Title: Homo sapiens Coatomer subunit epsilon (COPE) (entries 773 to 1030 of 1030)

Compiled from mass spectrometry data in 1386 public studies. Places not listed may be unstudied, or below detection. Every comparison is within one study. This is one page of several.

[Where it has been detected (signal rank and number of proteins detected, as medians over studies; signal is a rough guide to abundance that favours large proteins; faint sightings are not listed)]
SK-MEL-147 cells; rank 3300 of 8000 (1 study)
cultured breast cell line; rank 3100 of 6900 (1 study)
mesangial cells; rank 3100 of 6800 (1 study)
colon submucosa/wall; rank 2000 of 3000 (1 study)
BLM cells; rank 3300 of 7700 (1 study)
prefrontal cortex; rank 3400 of 8500 (1 study)
substantia nigra; rank 2700 of 5000 (2 studies, 2600 to 2800)
hippocampus; rank 2600 of 4700 (2 studies, 2300 to 2900)
middle temporal gyrus; rank 2200 of 3200 (1 study)
sensorimotor cortex; rank 2200 of 3200 (1 study)
KM12L4a cells; rank 3000 of 5600 (1 study)
3D bone model; rank 2300 of 3300 (1 study)
blood; rank 2300 of 3400 (1 study)
JJN-3 cells; rank 3800 of 8400 (1 study)
MAST109 cells; rank 3800 of 8700 (1 study)
skeletal muscle; rank 2900 of 4900 (2 studies, 2700 to 3100)
temporal cortex; rank 2900 of 4800 (2 studies)
heart; rank 2800 of 4400 (2 studies, 2700 to 3000)
iPSC-derived cardioids; rank 2900 of 4600 (1 study)
HaCaT cells (Homo sapiens with Human alphaherpesvirus 1); rank 3300 of 5800 (1 study)
KCNR cells; rank 4100 of 8700 (1 study)
kidney tubules; rank 3300 of 5000 (1 study)
mammary xenograft tumor (Homo sapiens with Mus musculus); rank 4400 of 8100 (1 study)
hippocampal graft (Homo sapiens with Mus musculus); rank 4600 of 7600 (1 study)
MCF7 and T47D cells; rank 4800 of 7400 (1 study)

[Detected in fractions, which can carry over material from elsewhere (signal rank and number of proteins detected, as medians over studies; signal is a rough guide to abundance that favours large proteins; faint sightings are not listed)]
HEK293 cells, polysome fractions 9-10; rank 170 of 2900 (1 study)
LS1034 cells, culture medium; rank 370 of 5700 (1 study)
JEG-3 cells, extracellular vesicles; rank 200 of 1600 (1 study)
Huh7 cells, polysomes (Homo sapiens with Zika virus); rank 190 of 960 (1 study)
Huh7 cells, polysomes (Homo sapiens with Dengue virus); rank 190 of 880 (1 study)
Huh7 cells, polysomes; rank 200 of 990 (1 study)
IMR-90 cells, insoluble fraction; rank 560 of 7300 (1 study)
HEK293 cells, polysome fractions 11-20; rank 320 of 2300 (1 study)
glioblastoma cells, culture medium; rank 360 of 2400 (1 study)
MM.1S cells, cell surface; rank 400 of 2900 (1 study)
Huh7 cells, polysomes (Homo sapiens with Poliovirus); rank 240 of 990 (1 study)
NGP cells, plasma membrane; rank 630 of 5500 (1 study)
MDA-MB-231 cells, nucleus; rank 600 of 4600 (1 study)
myeloma plasma cells, cell surface; rank 400 of 2000 (1 study)
SW480 cells, culture medium; rank 640 of 5100 (1 study)
HEK293F cells, microsomes; rank 530 of 3500 (1 study)
fibroblasts, cytosol; rank 720 of 6100 (1 study)
HUVEC, culture medium; rank 520 of 3100 (1 study)
HEK293 cells, cytosol; rank 560 of 3500 (1 study)
MDA-MB-231 cells, cytosol; rank 610 of 4200 (1 study)
A549 cells, early endosomes (Homo sapiens with Influenza A virus); rank 830 of 7400 (1 study)
JEG-3 cells, extracellular vesicles (Homo sapiens with Zika virus); rank 390 of 1600 (1 study)
THP-1 cells, culture medium; rank 430 of 2000 (1 study)
fibroblasts, cytosol (Homo sapiens with Murine respirovirus); rank 760 of 5900 (1 study)
MDA-MB-231 cells, sheddome supernatant; rank 450 of 2100 (1 study)
MIHA cells, extracellular vesicles; rank 430 of 1800 (1 study)
foreskin fibroblasts, cytoplasm; rank 790 of 5900 (1 study)
engineered vascular tissue, ECM-enriched extract (guanidine); rank 920 of 7800 (1 study)
AC16 cells, extracellular vesicles; rank 470 of 2000 (1 study)
AMO-1 cells, cell surface; rank 600 of 3300 (2 studies, 320 to 890)
BEAS-2B cells, cytoplasm; rank 660 of 3800 (1 study)
HCT116 cells, cytoplasm; rank 580 of 3000 (2 studies, 430 to 730)
virions (Zaire ebolavirus with Homo sapiens); rank 610 of 3300 (1 study)
Caco-2 cells, culture medium; rank 480 of 2000 (1 study)
MDA-MB-231 cells, membranes; rank 720 of 4300 (1 study)
BxPC-3 cells, culture medium; rank 570 of 2600 (1 study)
breast fibroblasts, extracellular vesicles; rank 490 of 1900 (1 study)
pancreatic ductal adenocarcinoma cells, secretome; rank 630 of 3100 (1 study)
dental pulp stem cells, culture medium; rank 550 of 2300 (1 study)
vascular smooth muscle cells, extracellular vesicles; rank 730 of 3900 (1 study)
MDA-MB-468 cells, culture medium; rank 590 of 2400 (1 study)
HEK293T cells, extracellular vesicles; rank 550 of 2100 (3 studies, 540 to 820)
myotubes, culture medium; rank 600 of 2500 (1 study)
pancreatic stellate cells, culture medium; rank 580 of 2100 (1 study)
HCT116 cells, membranes; rank 780 of 3800 (1 study)
iPSC-derived cardiac fibroblast matrix, decellularized extracellular matrix; rank 960 of 5700 (1 study)
MIA PaCa-2 cells, culture medium; rank 650 of 2600 (2 studies, 620 to 670)
rhabdomyosarcoma cells, membranes; rank 860 of 4500 (1 study)
NB-EBC1 cells, plasma membrane; rank 910 of 5000 (1 study)
NLF cells, plasma membrane; rank 850 of 4300 (1 study)
fetal cortex cerebroids, soluble ECM fraction; rank 680 of 2800 (1 study)
U2OS cells, microtubule-enriched residue; rank 690 of 2800 (1 study)
stem cells from human exfoliated deciduous teeth, culture medium; rank 600 of 2100 (1 study)
NCI-H358 cells in decellularized lung scaffold, extracellular matrix extract (Homo sapiens with Rattus norvegicus); rank 720 of 3000 (1 study)
BLaER1 cells, chromatin; rank 920 of 4800 (1 study)
Expi293F cells, extracellular vesicles; rank 720 of 2900 (1 study)
pancreatic cancer cell lines, culture medium; rank 880 of 4100 (1 study)
P493-6 cells, membranes; rank 720 of 2700 (1 study)
cerebral cortex, microvessels; rank 1100 of 6100 (1 study)
LNCaP cells, extracellular vesicles; rank 860 of 3800 (1 study)
MCF7 cells, extracellular vesicles; rank 720 of 2600 (1 study)
MDA-MB-231 cells, culture medium; rank 740 of 2700 (1 study)
lung, soluble fraction; rank 680 of 2300 (1 study)
engineered vascular tissue, soluble extract; rank 1300 of 8100 (1 study)
PANC-1 cells, culture medium; rank 780 of 2800 (1 study)
HNSCC cell lines, culture medium; rank 800 of 3000 (1 study)
lung cancer cell lines, culture medium; rank 940 of 4100 (1 study)
naive pluripotent stem cells, chromatin; rank 1100 of 5600 (1 study)
neuroblastoma xenograft, plasma membrane; rank 970 of 4400 (1 study)
NBL-S cells, plasma membrane; rank 1000 of 4800 (1 study)
liver, microsomes; rank 930 of 3800 (1 study)
pancreatic cancer cell lines, nucleus; rank 810 of 2800 (1 study)
pancreatic cancer cell lines, cell surface; rank 940 of 3600 (1 study)
colorectal cancer cell lines, culture medium; rank 1000 of 4100 (1 study)
A549 cells, late endosomes (Homo sapiens with Influenza A virus); rank 1400 of 7200 (1 study)
SK-N-BE(2)-C cells, plasma membrane; rank 1100 of 4900 (1 study)
cancer-associated fibroblasts, culture medium; rank 1100 of 4100 (1 study)
IMR-90 cells, soluble fraction; rank 1500 of 7100 (1 study)
HEK293 cells, soluble fraction; rank 1200 of 4300 (1 study)
liver, low-speed pellet; rank 1100 of 3600 (1 study)
PC-3 cells, membranes; rank 1300 of 4600 (1 study)
SH-SY5Y cells, plasma membrane; rank 1300 of 4600 (1 study)
SK-N-AS cells, plasma membrane; rank 1300 of 4400 (1 study)
HBEC34-KT cells, culture medium; rank 1400 of 5000 (1 study)
fibroblasts, organelles (Homo sapiens with Murine respirovirus); rank 1600 of 6700 (1 study)
fibroblasts, organelles; rank 1800 of 6700 (1 study)

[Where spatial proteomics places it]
cytosol; U2OS cells, NCI-H1568 cells, THP-1 cells, iPSC-CMs, A549 cells
cytoplasm; MRC-5 cells, fibroblasts
cytosol, including cytoskeleton; HCC827 cells, U251 cells

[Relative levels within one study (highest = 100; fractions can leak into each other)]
hepatic stellate cells 100, liver sinusoidal endothelial cells 81, hepatocytes 72, Kupffer cells 41
foreskin fibroblasts 100, induced pluripotent stem cells 47, embryoid bodies 45
foreskin fibroblasts 100, embryonic stem cells 62, embryoid bodies 57
PL-21 cells 100, MM6 cells 87, OCI-AML3 cells 84, U-937 cells 84, down to HL-60 cells 34
NUGC cells 100, MKN cells 79, HFE cells 42
PLC/PRF/5 cells 100, Huh7 cells 86, Hep3B cells 79, SNU-182 cells 77, down to HLF cells 48
NCI-H1975 cells 100, A431 cells 84, LPS141 cells 68, SK-MEL-147 cells 67, down to Jurkat cells 42
AsPC-1 cells 100, Panc 10.05 cells 76, HPAC cells 66, PANC-1 cells 65, down to SW1990 cells 52
PLC/PRF/5 cells 100, Huh7 cells 86, Hep3B cells 79, SNU-182 cells 77, down to PH5CM-LTb1 cells 35
fractions of neural stem cells: cytosol 100, whole 80, nucleus 37
MDA-MB-231 cells 100, BT-549 cells 87, MCF10A cells 48

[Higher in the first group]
human 22Rv1 prostate cancer cells | PeS-9 (4 µM, 48 h) vs DMSO vehicle | 1.8x (n=3)
surgically resected breast tissue from patients with triple-negative breast cancer | triple-negative breast tumor vs matched adjacent non-tumor tissue | 1.6x (n=9)
human BT-549 breast cancer cells vs human MCF-10A breast epithelial cells | BT-549 triple-negative breast cancer cells vs non-tumorigenic MCF-10A cells | 1.6x (n=9)
human BxPC-3 pancreatic ductal adenocarcinoma cells | RS-35d (20 µM, 24 h) vs DMSO vehicle | 1.7x (n=3)
human Calu-3 cells | SARS-CoV-2 infection (24 h) vs mock | 1.5x (n=3)
primary chronic lymphocytic leukemia B cells from peripheral blood of patients, cultured ex vivo | 96 h after BCR stimulation vs before stimulation | 1.7x (n=6)
esophageal biopsies from humans | Barrett's esophagus vs normal esophagus | 2x (n=5)
human HAP1 cells | USP18 knockout vs wild type, both treated with IFN | 1.7x (n=3)
human HAP1 cells | IFNα2a vs untreated, in USP18 knockout | 1.7x (n=3)
human HEK293T cells | MG132 vs DMSO in complete medium | 1.7x (n=4)
human HEK293T cells | MG132 vs DMSO in cysteine-free medium | 2.3x (n=4)
human induced pluripotent stem cells undergoing hepatogenic differentiation | day 12 of hepatogenic differentiation vs day 0 undifferentiated | 2x (n=4)
human induced pluripotent stem cells undergoing hepatogenic differentiation | day 20 of HC3X differentiation vs day 0 undifferentiated | 1.6x (n=4)
human HT-29 colorectal adenocarcinoma cells | 50 µM mitragynine (24 h) vs DMSO vehicle | 1.5x (n=5)
induced hepatocytes differentiated from human iPSCs in culture vs human induced pluripotent stem cells | induced hepatocytes vs iPSCs, both control | 2.1x (n=5)
H9 human embryonic stem cells differentiating into induced neurons by NGN2 induction | day 1 vs day 0 of neuronal differentiation | 1.8x (n=2)
H9 human embryonic stem cells differentiating into induced neurons by NGN2 induction | day 2 vs day 0 of neuronal differentiation | 2.1x (n=2)
H9 human embryonic stem cells differentiating into induced neurons by NGN2 induction | day 4 vs day 0 of neuronal differentiation | 1.8x (n=2)
H9 human embryonic stem cells differentiating into induced neurons by NGN2 induction | day 6 vs day 0 of neuronal differentiation | 1.9x (n=2); this study has 3 more such comparisons
human Ff-I01 iPSCs differentiated into hepatocyte-like cells in 2D culture | day 4 of differentiation vs day 0 iPSCs | 1.3x (n=2)
human Ff-I01 iPSCs differentiated into hepatocyte-like cells in 2D culture | day 13 of differentiation vs day 0 iPSCs | 1.6x (n=3)
human Ff-I01 iPSCs differentiated into hepatocyte-like cells in 2D culture | day 17 of differentiation vs day 0 iPSCs | 2x (n=2)
human Ff-I01 iPSCs differentiated into hepatocyte-like cells in 2D culture | day 21 of differentiation vs day 0 iPSCs | 2.5x (n=3)
human jejunal enteroids derived from adult stem cells | apical-out suspension culture vs Matrigel culture, both in differentiation medium for 6 days | 1.6x (n=4)
fresh-frozen tumour tissue from patients with liver or bile duct cancers | hepatocellular carcinoma vs intrahepatic cholangiocarcinoma on normal liver | 3x (n=6)
human LNCaP cells grown in charcoal-stripped serum medium | 10 nM R1881 vs ethanol vehicle | 1.7x (n=3)
surgically resected lung tissue from lung adenocarcinoma patients | lung adenocarcinoma vs matched adjacent normal lung | 2.4x (n=22)
human MCF10A cells | TGF-β1 (10 days) vs untreated | 1.6x (n=2)
human MDA-MB-231 breast cancer cells | palbociclib (7 days) vs DMSO, in serum-containing medium | 1.3x (n=2)
human MDA-MB-231 breast cancer cells | palbociclib (7 days) vs DMSO, serum-free medium for the last 24 h | 1.3x (n=3)
human MDA-MB-231 breast cancer cells vs human MCF-10A breast epithelial cells | MDA-MB-231 triple-negative breast cancer cells vs non-tumorigenic MCF-10A cells | 1.9x (n=9)
human OMM2.5 uveal melanoma cells expressing Cas9 with a doxycycline-inducible CDS2 sgRNA | doxycycline-induced CDS2 knockout vs DMSO vehicle | 1.5x (n=3)
full-thickness skin biopsies from leg wounds of healthy older adults | 2 days after wounding vs 1 day after wounding | 1.3x (n=14)
full-thickness skin biopsies from leg wounds of healthy older adults | 7 days after wounding vs 1 day after wounding | 1.3x (n=14)
human SW1222 colorectal cancer cells | hypoxia vs normoxia, both at pH 7.4 | 1.7x (n=3)
human SW1222 colorectal cancer cells | hypoxia vs normoxia, both at pH 6.4 | 1.6x (n=3)
culture supernatant of human THP-1 cells | TNF plus cycloheximide (24 h) vs before treatment | 1.6x (n=4)
human VCaP prostate cancer cells after 2 days in hormone-deprived medium | 1 nM R1881 for 28 h vs DMSO | 1.5x (n=3)

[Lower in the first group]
primary human brain astrocytes cultured from healthy cortical tissue | SARS-CoV-2 infection vs mock | 1.4x (n=3)
primary human brain astrocytes cultured from healthy cortical tissue | HIV-1 and SARS-CoV-2 co-infection vs mock | 1.5x (n=3)
10-week cortical organoids differentiated from human induced pluripotent stem cells vs human induced pluripotent stem cells (UCLiOO017-A-1 line) | cortical organoids (BrainPhys medium) vs undifferentiated iPSCs | 1.8x (n=3)
human neocortex-derived neuroepithelial stem cell cultures | 30 days of differentiation vs undifferentiated stem cells | 2.2x (n=3)
human neocortex-derived neuroepithelial stem cell cultures | 60 days of differentiation vs undifferentiated stem cells | 2.2x (n=3)
human neocortex-derived neuroepithelial stem cell cultures | 90 days of differentiation vs undifferentiated stem cells | 2.4x (n=3)
frontal cortex tissue homogenates from human donors | cerebral amyloid angiopathy vs non-demented controls (Braak 0-3) | 2.1x (n=5)
hepatic progenitor cells (day 9 of differentiation) derived from human embryonic stem cells | HNF4A DNA-binding domain deletion vs wild type, at day 9 | 1.7x (n=4)
human HFF-1 foreskin fibroblasts | HCMV infection (72 h) vs mock, in ZAP knockout cells | 1.5x (n=4)
human HMC3 microglial cells | narciclasine (24 h) vs DMSO | 1.6x (n=3)
human hiPSC-derived Ngn2-induced neurons vs human hiPSCs | Ngn2-induced neurons (18 days) vs hiPSCs | 1.8x (n=2)
human iPSC-derived NGN2-induced glial-free excitatory neurons (igNeurons) differentiated from iPSCs | day 40 neurons vs undifferentiated iPSCs | 1.7x (n=3)
human iPSC-derived cells carrying doxycycline-inducible NGN2, cultured feeder-free | day 14 of neuronal induction vs undifferentiated iPSCs | 1.5x (n=3)
human induced pluripotent stem cells 201B7 vs human dermal fibroblasts HDF1388 in culture | iPSC 201B7 vs parental dermal fibroblasts | 2.7x (n=3)
decellularized extracellular matrix deposited by iPSC-derived cardiac fibroblasts | pro-fibrotic conditions (no bFGF, higher seeding density) vs control (bFGF) | 1.9x (n=3)
human KOLF2.1J iPSCs differentiated into neurons in culture | day 7 of neuronal differentiation vs undifferentiated iPSCs | 2.2x (n=5)
human KOLF2.1J iPSCs differentiated into neurons in culture | day 10 of neuronal differentiation vs undifferentiated iPSCs | 1.8x (n=5)
human KOLF2.1J iPSCs differentiated into neurons in culture | day 14 of neuronal differentiation vs undifferentiated iPSCs | 1.9x (n=5)
human KOLF2.1J iPSCs differentiated into neurons in culture | day 21 of neuronal differentiation vs undifferentiated iPSCs | 2x (n=5)
human KOLF2.1J iPSCs differentiated into neurons in culture | day 28 of neuronal differentiation vs undifferentiated iPSCs | 2.2x (n=5)
immortalized human KM155C25 skeletal muscle satellite cells | differentiation day 1 (24 h) vs proliferating myoblasts (day -1) | 1.3x (n=3)
immortalized human KM155C25 skeletal muscle satellite cells | differentiation day 2 (48 h) vs proliferating myoblasts (day -1) | 1.4x (n=3)
immortalized human KM155C25 skeletal muscle satellite cells | differentiation day 3 (72 h) vs proliferating myoblasts (day -1) | 1.6x (n=3)
immortalized human KM155C25 skeletal muscle satellite cells | differentiation day 4 (96 h) vs proliferating myoblasts (day -1) | 1.6x (n=3)
formalin-fixed paraffin-embedded pancreas tissue from people | pancreatoblastoma vs normal | 1.7x (n=9)
formalin-fixed paraffin-embedded pancreas tissue from people | pancreatic ductal adenocarcinoma vs normal | 1.5x (n=9)
human ReNcell neural stem cells differentiated into neurons | day 8 vs day 0 of neuronal induction, 3D culture | 1.5x (n=2)
human ReNcell neural stem cells differentiated into neurons | day 18 vs day 0 of neuronal induction, 3D culture | 1.8x (n=2)
human SH-SY5Y neuroblastoma cells | retinoic acid in 3% FBS for 6 days vs undifferentiated | 1.6x (n=3)
human SKOV3-IP1 ovarian cancer cells | 500 nM decitabine vs untreated | 2.8x (n=3)
human SW620 colorectal cancer cells | oxaliplatin vs untreated, both with OGT knockdown | 3.5x (n=3)
tissue-engineered human veins | reconditioning with whole blood vs decellularized | 1.6x (n=15)

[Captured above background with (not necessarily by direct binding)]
glutathione-Sepharose pull-downs from human 293T cell lysate | GST-Spike tail (1237-1273) pull-down vs GST alone | 190x (n=3)
glutathione-Sepharose pull-downs from human 293T cell lysate | GST-Spike distal tail (1255-1273) pull-down vs GST alone | 170x (n=3)
Sid-bait resin pull-downs from human cultured cells | Sid bait pull-down vs resin without bait, untreated cells | quantified only in untreated, Sid (n=3)
Sid-bait resin pull-downs from human cultured cells | Sid bait pull-down vs resin without bait, monensin-treated cells | quantified only in monensin, Sid (n=3)
streptavidin pull-downs of biotinylated proteins from human cells with doxycycline-inducible TurboID fusions | RAF1 catalytic domain-TurboID vs GFP-TurboID, both in full medium | 7.5x (n=3)
streptavidin pull-downs of biotinylated proteins from human cells with doxycycline-inducible TurboID fusions | RAF1 catalytic domain-TurboID vs GFP-TurboID, both amino acid starved for 30 min | 2.5x (n=3)
streptavidin bead pull-downs from lysates of differentiated human KM571 muscle cells | tcDNA TSB-C1 pull-down vs beads alone | quantified only in tcDNA TSB-C1 (n=3)
Sec61b pull-downs from human HEK293 cells | wild-type Sec61b pull-down vs control pull-down | 7.6x (n=2)
Sec61b pull-downs from human HEK293 cells | wild-type Sec61b pull-down with ER stress-inducing drug vs control pull-down | 7.8x (n=2)
streptavidin pull-downs of biotinylated proteins from human T-REx Flp-In HEK293 cells expressing Flag-miniTurbo | miniTurbo-NEDD4-1 proximity labeling vs miniTurbo alone | 5x (n=2)
anti-HA immunoprecipitates from human HEK293 cells stably expressing GFP or HA-tagged mouse iRhom2 | wild-type iRhom2-3xHA pull-down vs GFP control | quantified only in wild-type iRhom2 (n=3)
streptavidin pull-downs of probe-labelled HEK293 cell lysate | alkyne probe ABP865 pull-down vs DMSO | quantified only in Probe ABP865 (n=3)
anti-GFP pull-downs from human HEK293 cells | GFP-NRBP1 pull-down vs wild-type cells (no GFP), untreated | 2.3x (n=5, technical repeats)
anti-GFP pull-downs from human HEK293 cells | GFP-NRBP1 pull-down vs wild-type cells (no GFP), both treated with 0.5 M sorbitol for 30 min | 2.4x (n=5, technical repeats)
acyl-biotin exchange streptavidin pull-downs from human HEK293 cells | hydroxylamine-treated (S-palmitoylated protein enrichment) vs no hydroxylamine control | 4.9x (n=4)
anti-ALFA pull-downs from human HEK293T CNX knockout cells | ALFA-calnexin pull-down vs empty vector pull-down | quantified only in ALFA-CNX (n=3)
human 293T cells expressing APEX2 alone or APEX2-tagged ER exit site components | APEX2-SEC31A vs APEX2 alone, in TECPR2 mutant cells | quantified only in MUT SEC31A (n=4)
anti-HA pull-downs from human HEK293T AIFM1 knockout cells | AIFM1-HA pull-down vs mock | 3.6x (n=4)
anti-Flag pull-downs from human HEK293T cells | Flag-p62 pull-down vs empty vector pull-down | 7.2x (n=3)
anti-FLAG pull-downs from mitochondria of human HEK293T cells | TOMM22-FLAG pull-down vs empty vector pull-down | 2.9x (n=4)
streptavidin pull-downs from methanol-fixed human HEK293T cells expressing profilin 1 variants, labelled in trans with antibody-APEX2 | SunTag-tagged PFN1 C71G vs untagged PFN1 C71G | 2.8x (n=3)
streptavidin pull-downs from methanol-fixed human HEK293T cells expressing profilin 1 variants, labelled in trans with antibody-APEX2 | SunTag-tagged PFN1 G118V vs untagged PFN1 G118V | 2.9x (n=3)
streptavidin pull-downs of biotinylated proteins from human HMC-1.2 mast cell leukemia cells expressing IRE1α-TurboID vs streptavidin pull-downs of biotinylated proteins from human HMC-1.2 mast cell leukemia cells expressing V5-TurboID | IRE1α-TurboID vs V5-TurboID control, both with DMSO | quantified only in IRE1a DMSO (n=3)
streptavidin pull-downs of biotinylated proteins from human HMC-1.2 mast cell leukemia cells expressing IRE1α-TurboID vs streptavidin pull-downs of biotinylated proteins from human HMC-1.2 mast cell leukemia cells expressing V5-TurboID | IRE1α-TurboID vs V5-TurboID control, both with tunicamycin | 3.4x (n=3)
streptavidin pull-downs of biotinylated proteins from human HMC-1.2 mast cell leukemia cells expressing IRE1β-TurboID vs streptavidin pull-downs of biotinylated proteins from human HMC-1.2 mast cell leukemia cells expressing V5-TurboID | IRE1β-TurboID vs V5-TurboID control, both with DMSO | quantified only in IRE1b DMSO (n=3)
streptavidin pull-downs of biotinylated proteins from human HMC-1.2 mast cell leukemia cells expressing IRE1β-TurboID vs streptavidin pull-downs of biotinylated proteins from human HMC-1.2 mast cell leukemia cells expressing V5-TurboID | IRE1β-TurboID vs V5-TurboID control, both with tunicamycin | 3.8x (n=3)
anti-ITM2B immunoprecipitates from post-mortem human retina | mouse anti-ITM2B pull-down vs mouse IgG control | 11x (n=3, technical repeats)
streptavidin pull-downs from human SH-SY5Y cells stably expressing myc-APEX2-CCNF | APEX2-CCNF biotinylation with biotin-phenol vs without biotin-phenol | 2.4x (n=3)
anti-RFP pull-downs from human SH-SY5Y cells expressing ORF57::mCherry vs anti-RFP pull-downs from human SH-SY5Y cells expressing mCherry | ORF57::mCherry pull-down vs mCherry alone, untreated | 2.1x (n=4)

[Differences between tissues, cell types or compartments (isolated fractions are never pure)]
Homo sapiens | embryonal carcinoma cells vs foreskin fibroblasts | 1.5x lower (n=3)
Homo sapiens A549 cells | late vs early endosomes, infected without amphotericin B | 1.8x lower (n=3)
Homo sapiens CD4+ T cells | nucleus vs cytosol, resting cells | 2.6x lower (n=3)
Homo sapiens CD4+ T cells | membrane/organelle fraction vs cytosol, resting cells | 1.5x lower (n=3)
cortical brain tissue of healthy adult humans | isolated cerebral vessels vs bulk cortical tissue | 4.7x higher (n=4)
Homo sapiens cultured cells | nucleus vs cytoplasm in mock-infected cells | 7.4x lower (n=4)
conditioned medium of human DiFi colorectal cancer cells | supermeres vs extracellular vesicle pellet, 2D culture | 2.2x higher (n=3)
Homo sapiens | embryonic stem cells vs foreskin fibroblasts | 1.8x lower (n=3)
Homo sapiens | fibroblasts vs iPSCs | 2.1x higher (n=3)
Homo sapiens | foreskin fibroblasts vs H9 embryonic stem cells | 1.6x higher (n=3)
Homo sapiens | foreskin fibroblasts vs HS980 embryonic stem cells | 1.5x higher (n=3)
Homo sapiens foreskin fibroblasts | nuclear vs cytoplasmic fraction, mock-infected | 3x lower (n=3)
Homo sapiens hCMEC/D3 cells | plasma membrane vs crude membrane in hCMEC/D3 cells | 1.7x lower (n=3)
Homo sapiens | Huh-7 Lunet hepatoma cells vs HEK293 cells | 1.7x higher (n=4)
Homo sapiens | HUVECs vs iPSCs | 2x higher (n=3)
extracellular vesicles from human MDA-MB-231 breast cancer cells | MoVes vs small EVs | 1.6x lower (n=3)
human neural stem cells | nucleus vs whole cell input | 2x lower (n=4)
human neural stem cells | nucleus vs cytosol | 2.6x lower (n=4)
Homo sapiens | RKO cells vs iPSCs | 1.4x higher (n=3)
Homo sapiens cell surface | RS4;11 B-ALL cells vs EBV B lymphoblastoid cells | 2.2x lower (n=3)
human SW620 colorectal cancer cells | small extracellular vesicles vs cell lysate | 3.9x lower (n=3)
Homo sapiens trophectoderm stem cells | extruded nanovesicles vs whole cell lysate | 2.2x lower (n=5)
Homo sapiens trophectoderm stem cells | extracellular vesicles vs whole cell lysate | 1.6x lower (n=6)

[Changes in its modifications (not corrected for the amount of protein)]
K265 ubiquitination (GlyGly-Lys) (O14579): human A549-ACE2 cells | SARS-CoV-2 infection (24 h) vs mock | 4.2x lower (n=4)
S10 phosphorylation (O14579): human PANC-1 pancreatic carcinoma cells | vvDD-IL2 vaccinia virus infection vs mock | 1.6x higher (n=4)
S13 phosphorylation (O14579): human BL-2 Burkitt lymphoma cells | 30 min anti-IgM stimulation vs unstimulated, both with DMSO solvent | 1.4x higher (n=2)
S13 phosphorylation (O14579): human cardiac myocytes (HCM) in culture | 10% serum (10 min) vs untreated | 1.6x higher (n=4)
S13 phosphorylation (O14579): human HaCaT cells | 10% serum (10 min) vs untreated | 22x higher (n=4)
S13 phosphorylation (O14579): human MIA PaCa-2 cells | 10% serum (10 min) vs untreated | 26x lower (n=4)
S13 phosphorylation (O14579): human OVCAR5 ovarian cancer cells | cisplatin for 24 h vs untreated, V5-CT45 cells | 2.3x lower (n=4)
S13 phosphorylation (O14579): human PANC-1 pancreatic carcinoma cells | vvDD-IL2 vaccinia virus infection vs mock | 1.6x higher (n=4)
S307 phosphorylation (O14579): human cardiac myocytes (HCM) in culture | 10% serum (10 min) vs untreated | 1.8x lower (n=4)
S99 phosphorylation (O14579): human MM.1S multiple myeloma cells | 18 nM carfilzomib (24 h) vs DMSO | 8.7x higher (n=3)
S99 phosphorylation (O14579): differentiated human SGBS adipocytes at day 12 vs human SGBS preadipocytes | differentiated adipocytes (solvent) vs preadipocytes | 4.7x lower (n=4)